**Saccharomyces cerevisiae Inosine-5'-monophosphate dehydrogenase 4 (IMD4)**

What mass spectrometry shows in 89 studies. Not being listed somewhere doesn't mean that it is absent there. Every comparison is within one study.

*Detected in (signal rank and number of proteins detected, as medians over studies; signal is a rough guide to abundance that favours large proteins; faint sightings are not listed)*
  cultured cells; #500 of 3000 (82 studies, middle half 320 to 740)
  meiotic cells; #1000 of 2600 (1 study)
  colonies; #1300 of 2500 (1 study)

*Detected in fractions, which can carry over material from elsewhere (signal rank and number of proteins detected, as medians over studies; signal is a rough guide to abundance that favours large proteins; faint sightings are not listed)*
  cultured cells, 12,000 g pellet; #13 of 3600 (1 study)
  cultured cells, 6,000 g pellet; #30 of 4000 (1 study)
  cultured cells, 24,000 g pellet; #32 of 3400 (1 study)
  cultured cells, 78,000 g pellet; #97 of 2800 (1 study)
  cultured cells, polysome fraction F2 (disomes); #71 of 920 (1 study)
  cultured cells, polysome fraction F3; #77 of 840 (1 study)
  cultured cells, polysome fraction F4; #77 of 810 (1 study)
  cultured cells, heavy polysome fraction F5; #79 of 680 (1 study)
  cultured cells, monosome fraction F1; #110 of 1000 (1 study)
  cultured cells, cytosol; #190 of 2600 (1 study)
  cultured cells, size-exclusion fraction 5 (high molecular weight); #100 of 610 (1 study)
  cultured cells, 3,000 g pellet; #260 of 3900 (1 study)
  cultured cells, size-exclusion fraction 6 (high molecular weight); #100 of 580 (1 study)
  cultured cells, 1,000 g pellet; #330 of 3900 (1 study)
  cultured cells, soluble fraction; #330 of 2700 (3 studies, 200 to 350)
  cultured cells, nucleus; #380 of 3400 (2 studies, 270 to 480)
  cultured cells, insoluble fraction; #550 of 3000 (2 studies, 520 to 590)
  cultured cells, chromatin; #650 of 4000 (1 study)
  cultured cells, vacuoles; #500 of 2100 (1 study)
  cultured cells, mitochondria; #880 of 4100 (1 study)

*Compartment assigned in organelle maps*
  cytosol; yeast cells

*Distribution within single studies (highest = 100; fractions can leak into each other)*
  fractions of cultured cells: whole 100, ER membranes, Rtn1 immunoisolation 19, crude membranes 18, carbonate-washed membranes 10
  fractions of cultured cells: 24,000 g pellet 100, 12,000 g pellet 90, 78,000 g pellet 71, 6,000 g pellet 46, down to 1,000 g pellet 9

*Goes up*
  46 °C for 30 min vs 25 °C, in soluble fraction of Saccharomyces cerevisiae cultures: 1.8x (n=3)
  NatA knockout vs wild type, both grown on glycerol, in BY4741 yeast cells: 3x (n=3)
  2 h recovery vs YPE growth, wild type, in Saccharomyces cerevisiae cells: 1.6x (n=3)

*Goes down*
  tunicamycin (4 h) vs untreated, in wild-type Saccharomyces cerevisiae cells grown in SCD medium: 1.6x (n=4)
  tunicamycin (4 h) vs untreated, in rpn4 deletion cells, in wild-type Saccharomyces cerevisiae cells grown in SCD medium: 1.5x (n=4)
  ups1Δ vs wild type, in Saccharomyces cerevisiae cells grown in synthetic complete glucose medium: 1.7x (n=4)
  42 °C for 60 min vs 25 °C, Hsf1-depleted Msn2/4-deleted cells, in Saccharomyces cerevisiae cells: 1.8x (n=3)
  37 °C for 60 min vs 25 °C, Hsf1-depleted Msn2/4-deleted cells, in Saccharomyces cerevisiae cells: 1.7x (n=3)
  42 °C for 30 min vs 25 °C, control strain, in Saccharomyces cerevisiae anchor-away strain cells: 1.5x (n=3)
  ubc4 deletion vs wild type, in exponentially growing Saccharomyces cerevisiae W303 cells in YEPD medium at 25 °C: 1.6x (n=3)
  ethanol vs glucose as carbon source, wild type, in Saccharomyces cerevisiae cells: 2.4x (n=4)
  oleate vs glucose as carbon source, in whole cells of Saccharomyces cerevisiae strain BY4741: 1.7x (n=4)

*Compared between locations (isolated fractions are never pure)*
  pellet vs supernatant fraction, unstressed, in high-speed sedimentation fractions of cross-linked lysate of Saccharomyces cerevisiae cells expressing Myc-tagged Tpk3: 4.7x lower (n=3)
  Elo3-isolated ER membranes vs whole cell lysate, in Saccharomyces cerevisiae cells expressing Elo3 bait grown in SCD complete medium: 29x lower (n=3)
  Rtn1-isolated ER membranes vs whole cell lysate, in Saccharomyces cerevisiae cells expressing Rtn1 bait grown in SCD complete medium: 17x lower (n=3)